# ACYP2 Acylphosphatase-2 in Homo sapiens (entries 1 to 195 of 390)

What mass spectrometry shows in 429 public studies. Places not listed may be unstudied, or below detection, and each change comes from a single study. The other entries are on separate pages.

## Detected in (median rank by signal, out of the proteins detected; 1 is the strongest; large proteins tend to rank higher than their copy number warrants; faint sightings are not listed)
* motor cortex | rank 100 of 3000 (1 study)
* skeletal muscle interstitial fluid | rank 51 of 380 (1 study)
* soleus muscle | rank 200 of 4700 (2 studies, 190 to 200)
* brainstem | rank 190 of 4000 (1 study)
* white matter | rank 270 of 3100 (4 studies, 150 to 1600)
* skeletal muscle | rank 240 of 2100 (16 studies, middle half 180 to 340)
* Purkinje cells | rank 330 of 3400 (1 study)
* type 1 skeletal muscle fibers | rank 270 of 1900 (1 study)
* medulla oblongata | rank 360 of 2900 (1 study)
* substantia nigra | rank 400 of 3200 (4 studies, 140 to 560)
* dorsolateral prefrontal cortex | rank 430 of 2800 (1 study)
* skeletal muscle fibers | rank 380 of 2200 (7 studies, 180 to 840)
* olfactory bulb | rank 450 of 3000 (2 studies, 260 to 640)
* type 2 skeletal muscle fibers | rank 370 of 1900 (1 study)
* frontal cortex | rank 520 of 3500 (6 studies, 280 to 1400)
* cerebral cortex | rank 680 of 5500 (5 studies, 380 to 730)
* differentiated neurons | rank 530 of 3200 (1 study)
* brain | rank 640 of 4700 (5 studies, 210 to 950)
* muscle-tendon tissue | rank 540 of 3000 (1 study)
* CA1 region of hippocampus | rank 720 of 5300 (1 study)
* hippocampus | rank 660 of 4100 (4 studies, 510 to 790)
* interventricular septum | rank 760 of 5400 (1 study)
* left ventricle | rank 730 of 5000 (5 studies, 560 to 1200)
* amygdala | rank 440 of 1700 (1 study)
* entorhinal cortex | rank 820 of 4800 (1 study)
* left atrium | rank 940 of 5300 (1 study)
* dentate gyrus | rank 920 of 4900 (1 study)
* cerebellar cortex | rank 510 of 1500 (1 study)
* myocardium | rank 710 of 2800 (1 study)
* heart | rank 880 of 4200 (3 studies, 570 to 1000)
* heart left ventricle | rank 900 of 4300 (4 studies, 620 to 1100)
* right atrium | rank 1000 of 5200 (2 studies, 1000 to 1100)
* occipital cortex | rank 880 of 3800 (1 study)
* subcutaneous adipose tissue | rank 1000 of 4800 (2 studies, 790 to 1200)
* hippocampal graft (Homo sapiens with Mus musculus) | rank 1300 of 7600 (1 study)
* medulloblastoma tumor | rank 1400 of 8300 (1 study)
* parietal cortex | rank 960 of 3700 (1 study)
* cerebellum | rank 1000 of 3700 (5 studies, 440 to 1700)
* sensorimotor cortex | rank 940 of 3200 (1 study)
* glioblastoma tumor | rank 990 of 3100 (1 study)
* temporal lobe | rank 1100 of 3800 (1 study)
* high-grade glioma | rank 1100 of 3500 (2 studies, 970 to 1200)
* glioblastoma cells | rank 1500 of 6400 (5 studies, 440 to 4900)
* iPSC-derived midbrain dopaminergic neurons | rank 1500 of 6800 (2 studies, 970 to 2100)
* prefrontal cortex | rank 750 of 1600 (3 studies, 250 to 830)
* middle temporal gyrus | rank 1100 of 3200 (1 study)
* cultured adipocytes | rank 1400 of 6000 (1 study)
* cerebrospinal fluid | rank 730 of 1400 (4 studies, 690 to 760)
* perirhinal cortex | rank 1400 of 4900 (1 study)
* meninges | rank 1100 of 3100 (1 study)
* blood serum | rank 710 of 1300 (1 study)
* thoracic aorta | rank 1700 of 6800 (1 study)
* differentiated neural progenitor cells | rank 1600 of 5900 (1 study)
* adipocytes | rank 1300 of 3700 (2 studies, 1100 to 1600)
* premotor cortex | rank 1400 of 3700 (1 study)
* VL-17A cells | rank 1800 of 6100 (1 study)
* articular chondrocytes | rank 1900 of 7200 (1 study)
* leukemic stem/progenitor cells | rank 2000 of 7800 (1 study)
* right ventricle myocardium | rank 1200 of 2600 (1 study)
* occipital artery | rank 1500 of 4200 (1 study)
* bronchoalveolar lavage fluid | rank 1000 of 2000 (3 studies, 860 to 2100)
* LNCaP AI cells | rank 1900 of 6700 (1 study)
* H1299 cells | rank 2000 of 7300 (3 studies, 1500 to 4200)
* valve interstitial cells | rank 2100 of 7600 (1 study)
* left ventricle myocardium | rank 1300 of 2700 (1 study)
* LGG275 astrocytoma cells | rank 1900 of 5300 (1 study)
* tear fluid | rank 1400 of 3100 (4 studies, 960 to 2000)
* uterine fluid | rank 1300 of 2400 (1 study)
* mobilized peripheral blood CD34+ cells | rank 2400 of 8300 (1 study)
* iPSC-derived dopaminergic neurons | rank 2500 of 8800 (1 study)
* iPSC-derived microglia | rank 1900 of 5000 (2 studies)
* medulloblastoma | rank 2500 of 7700 (2 studies, 1400 to 3600)
* pancreatic neuroendocrine neoplasm | rank 2400 of 7000 (1 study)
* primary hepatocytes | rank 2100 of 5400 (2 studies, 2000 to 2100)
* skin fibroblasts | rank 2500 of 7300 (2 studies, 2200 to 2800)
* aortic smooth muscle cells | rank 2100 of 5300 (1 study)
* KM12L4a cells | rank 2200 of 5600 (1 study)
* granulosa cells | rank 2300 of 5700 (1 study)
* cardiac fibroblasts | rank 1900 of 3900 (1 study)
* platelets | rank 1700 of 3100 (2 studies, 1500 to 1800)
* pancreatic islets | rank 2300 of 5800 (2 studies, 1800 to 2800)
* liver | rank 2100 of 5000 (12 studies, middle half 1900 to 2300)
* hepatocytes | rank 1900 of 4100 (7 studies, 1100 to 2300)
* left atrial appendage | rank 1400 of 2200 (1 study)
* neutrophils | rank 1900 of 3800 (2 studies, 1500 to 2200)
* KM12C cells | rank 2500 of 6800 (1 study)
* telencephalic organoids | rank 2400 of 5900 (1 study)
* iPSC-derived retinal pigment epithelium | rank 2700 of 7600 (1 study)
* colon | rank 2400 of 5800 (2 studies, 1900 to 2900)
* stratum corneum | rank 1900 of 3500 (1 study)
* right atrial appendage | rank 2000 of 3900 (1 study)
* neuroepithelial stem cells | rank 1800 of 3200 (1 study)
* temporal cortex | rank 2200 of 4800 (2 studies, 2100 to 2400)
* retinal pigment epithelium | rank 2700 of 7100 (1 study)
* anus | rank 1600 of 2600 (1 study)
* Burkitt lymphoma tumor | rank 2300 of 4900 (1 study)
* femoral artery | rank 2000 of 3600 (1 study)
* iPSC-derived neurons | rank 2700 of 6900 (5 studies, 1800 to 5200)
* infrarenal aorta | rank 1600 of 2300 (1 study)
* aortic valve | rank 2000 of 3800 (1 study)
* liver spheroids | rank 2500 of 5900 (1 study)
* adrenal gland | rank 2700 of 6300 (3 studies, 2500 to 4200)
* cardiac organoids | rank 2400 of 5200 (2 studies, 1900 to 3000)
* MM.1S cells | rank 2700 of 6100 (4 studies, 1700 to 5100)
* breast | rank 2800 of 6600 (2 studies, 2700 to 2800)
* pelvis | rank 2500 of 5400 (1 study)
* LM2 cells | rank 2900 of 7100 (1 study)
* LS174T cells | rank 2700 of 6000 (1 study)
* cartilage chondrocytes | rank 1900 of 3100 (1 study)
* MDA-MB-468 cells | rank 2800 of 6200 (4 studies, 2500 to 4200)
* peripheral blood mononuclear cells | rank 2800 of 6300 (2 studies, 2700 to 2900)
* kidney | rank 2400 of 4500 (1 study)
* coronary artery smooth muscle cells | rank 2100 of 3600 (2 studies, 2000 to 2300)
* kidney cortex | rank 2800 of 6200 (1 study)
* stem cell-derived islets | rank 2400 of 4700 (1 study)
* anterior lens capsule | rank 2700 of 5500 (1 study)
* Merkel cell carcinoma xenograft tumor (Homo sapiens with Mus musculus) | rank 3700 of 11000 (1 study)
* SK-N-BE(2) cells | rank 3200 of 7600 (1 study)
* SaOS-2 cells | rank 3100 of 7000 (1 study)
* umbilical vein endothelial cells | rank 2000 of 2900 (1 study)
* KM12SM cells | rank 3000 of 6700 (1 study)
* double-positive cells | rank 2800 of 5800 (1 study)
* olfactory mucosa | rank 2100 of 3300 (1 study)
* neurons | rank 2800 of 5800 (1 study)
* induced neurons | rank 3300 of 7600 (3 studies, 2900 to 3500)
* metastatic pancreatic ductal adenocarcinoma tumor | rank 3200 of 7000 (1 study)
* mammary epithelial and breast cancer cell lines | rank 2500 of 4300 (1 study)
* brown adipocytes | rank 2100 of 3100 (1 study)
* MOLT-4 cells | rank 3000 of 6100 (1 study)
* skull | rank 2800 of 5100 (1 study)
* cortical organoids | rank 2700 of 4900 (3 studies, 2500 to 3400)
* colorectal tumor | rank 3900 of 10000 (1 study)
* lymphoma cell lines | rank 3700 of 9100 (1 study)
* skin tumor | rank 3200 of 6500 (1 study)
* pancreatic cancer cell lines | rank 2300 of 3500 (1 study)
* AML cells | rank 3100 of 6000 (3 studies, 2600 to 3600)
* nasal mucosa | rank 2500 of 4000 (1 study)
* hepatocyte spheroids | rank 2400 of 3700 (1 study)
* colon cancer cells | rank 3100 of 6100 (1 study)
* exocrine pancreas | rank 3100 of 5800 (2 studies, 2900 to 3300)
* neural progenitor cells | rank 3100 of 5700 (1 study)
* nasal epithelium ALI culture | rank 2600 of 4300 (1 study)
* HFFF2 cells (Homo sapiens with Human betaherpesvirus 5) | rank 3300 of 6800 (1 study)
* nasal epithelium ALI culture (Homo sapiens with Severe acute respiratory syndrome coronavirus 2) | rank 2700 of 4300 (1 study)
* MCF-7 cells | rank 3400 of 7000 (6 studies, 3000 to 4700)
* MRC-5 cells (Homo sapiens with Simian adenovirus Y25 with Severe acute respiratory syndrome coronavirus 2) | rank 3100 of 5900 (1 study)
* breast tumor | rank 2800 of 4900 (3 studies, 1500 to 4500)
* dermal fibroblasts | rank 3100 of 5700 (5 studies, 940 to 3600)
* LNCaP cells | rank 3600 of 7700 (2 studies, 3300 to 3900)
* HEK293T cells | rank 3600 of 7500 (4 studies, 2800 to 6700)
* SNU-387 cells | rank 3300 of 6300 (2 studies, 2400 to 4200)
* SW620 cells | rank 3600 of 7300 (2 studies, 3500 to 3600)
* KURAMOCHI cells | rank 3000 of 5100 (1 study)
* Jurkat cells | rank 3600 of 7500 (7 studies, 2700 to 5800)
* HepG2 cells | rank 3700 of 7800 (11 studies, middle half 3200 to 4400)
* MRC-5 cells | rank 3200 of 5900 (1 study)
* MD55A3 cells | rank 3700 of 7700 (1 study)
* Flp-In T-REx 293 cells | rank 3800 of 8300 (1 study)
* lung | rank 4000 of 8800 (3 studies, 3700 to 5300)
* synovial membrane | rank 3500 of 7000 (1 study)
* iPSC-derived astrocytes (Homo sapiens with JC polyomavirus) | rank 3700 of 7600 (1 study)
* NCI-H292 cells | rank 3300 of 6000 (1 study)
* pleura | rank 3200 of 5500 (1 study)
* HCT116 cells | rank 3700 of 7400 (3 studies, 3300 to 4900)
* RPMI-8226 cells | rank 3400 of 6200 (2 studies, 3300 to 3400)
* MV4-11 cells | rank 3700 of 7400 (3 studies, 2700 to 4900)
* BT-549 cells | rank 3600 of 7000 (1 study)
* microglia | rank 3700 of 7200 (1 study)
* low-grade serous ovarian carcinoma cell lines | rank 3200 of 5500 (1 study)
* THP-1 macrophages | rank 3200 of 5500 (5 studies, 870 to 4600)
* vertebra | rank 3300 of 5700 (1 study)
* choroid plexus organoids | rank 3500 of 6300 (1 study)
* HMy2.C1R cells | rank 3900 of 7700 (1 study)
* THP-1 cells | rank 3300 of 5300 (4 studies, 950 to 4600)
* colon organoids | rank 3700 of 6800 (1 study)
* tonsil | rank 3200 of 5000 (1 study)
* cervical squamous cell carcinoma cells | rank 3600 of 6300 (1 study)
* mammary xenograft tumor (Homo sapiens with Mus musculus) | rank 4100 of 8100 (1 study)
* MDA-MB-231 cells | rank 3700 of 6400 (11 studies, middle half 3100 to 4100)
* LX-2 cells | rank 3900 of 7300 (2 studies, 3400 to 4400)
* iPSC-derived astrocytes | rank 3800 of 6900 (2 studies, 3200 to 4500)
* Ramos cells | rank 3400 of 5500 (2 studies, 3100 to 3800)
* DLD-1 cells | rank 4400 of 8900 (3 studies, 1900 to 4900)
* HFFF-TERT fibroblasts (Homo sapiens with Human betaherpesvirus 5) | rank 3900 of 7000 (2 studies, 3500 to 4200)
* fibroblasts (Homo sapiens with human cytomegalovirus) | rank 3800 of 6600 (1 study)
* testis | rank 3500 of 5700 (1 study)
* Huh7 cells | rank 4200 of 8200 (5 studies, 3100 to 6700)
* A431 cells | rank 3700 of 6200 (2 studies, 2800 to 4500)
* OVSAHO cells | rank 3300 of 5000 (1 study)
* OCI-Ly1 cells | rank 4200 of 7900 (1 study)
* T cells | rank 3400 of 5300 (2 studies, 3200 to 3600)
* HT-29 cells | rank 4500 of 9100 (3 studies, 3500 to 5100)
* NCI-H1568 cells | rank 4000 of 7200 (1 study)
* skin | rank 3400 of 5000 (2 studies, 3100 to 3600)
* pancreas | rank 3800 of 6200 (3 studies, 2400 to 3800)